Supernatant of Enterocloster clostridioformis grown in mucin-supplemented broth versus medium alone

Enterocloster clostridioformis (formerly Clostridium clostridioforme) is a Lachnospiraceae anaerobe, and this isolate came from the mouse intestine. It was grown anaerobically in modified brain heart infusion broth until early plateau phase. The supernatant was compared with sterile broth, so falling compounds were probably taken up or broken down and rising ones released or produced.

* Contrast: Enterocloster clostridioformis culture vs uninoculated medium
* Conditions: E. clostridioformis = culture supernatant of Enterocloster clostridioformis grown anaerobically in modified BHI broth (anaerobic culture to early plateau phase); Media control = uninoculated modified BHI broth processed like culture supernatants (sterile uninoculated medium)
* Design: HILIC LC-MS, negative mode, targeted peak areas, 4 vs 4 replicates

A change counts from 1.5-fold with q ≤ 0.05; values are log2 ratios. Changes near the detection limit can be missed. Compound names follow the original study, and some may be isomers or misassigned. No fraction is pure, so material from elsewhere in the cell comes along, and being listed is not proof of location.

Of 104 compounds compared, 15 were higher and 31 lower in “E. clostridioformis” than in “Media control”.

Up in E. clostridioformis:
Glutamine: +6.2, 4/4 agree; Thymine: +4.1, 4/4 agree; Glutathione: +3.6, 4/4 agree; Dihydroorotic acid: +3.3, 4/4 agree; N-Acetylleucine: +2.1, 4/4 agree; 6-Hydroxynicotinic acid: +1.5, 4/4 agree; Glucosaminic acid: +1.3, 4/4 agree; Ferulic acid: +1.2, 4/4 agree; Phosphoserine: +1.0, 4/4 agree; Hypotaurine: +1.0, 4/4 agree; Glutamic acid: +0.8, 4/4 agree; 3-Hydroxybenzoic acid: +0.7, 4/4 agree; N-Acetylmethionine: +0.7, 4/4 agree; 3-Hydroxybutyric acid: +0.6, 4/4 agree; Uracil: +0.6, 4/4 agree.

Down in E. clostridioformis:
Inosine: -13.1, 4/4 agree; Hypoxanthine: -11.5, 4/4 agree; Adenosine: -10.6, 2/2 agree; Adenine: -9.2, 4/4 agree; Uridine: -9.1, 4/4 agree; Xanthine: -9.0, 4/4 agree; Guanine: -8.4, 4/4 agree; Hippuric acid: -6.9, 4/4 agree; Thymidine: -5.5, 4/4 agree; Xanthosine: -4.7, 4/4 agree.
Galactose 1-phosphate: -4.6, 4/4 agree; AMP: -4.5, 4/4 agree; Uric acid: -4.5, 4/4 agree; 4-Hydroxybenzaldehyde: -4.4, 4/4 agree; GMP: -4.2, 4/4 agree; Pterin: -4.1, 4/4 agree; Glucosamine 6-phosphate: -4.1, 2/2 agree; UMP: -3.8, 4/4 agree; Deoxyuridine: -3.2, 4/4 agree; Ketoleucine: -2.5, 4/4 agree.
dTMP: -2.4, 3/3 agree; Carnosine: -1.9, 4/4 agree; 3-Methyl-2-oxovaleric acid: -1.8, 4/4 agree; Succinic acid: -1.4, 4/4 agree; Cytidine: -1.4, 4/4 agree; Indoxyl sulfate: -1.1, 4/4 agree; Ribose: -1.1, 4/4 agree; Maleamic acid: -0.9, 4/4 agree; N-Acetylserine: -0.8, 4/4 agree; N-Acetylglycine: -0.7, 4/4 agree.
Pantothenic acid: -0.7, 4/4 agree.

Purine bases and nucleosides, including inosine, hypoxanthine, adenosine, adenine, xanthine, guanine and uric acid, were nearly exhausted, which suggests that purines serve as a carbon and nitrogen source, as in many clostridia. Glutamine, thymine and dihydroorotic acid accumulated.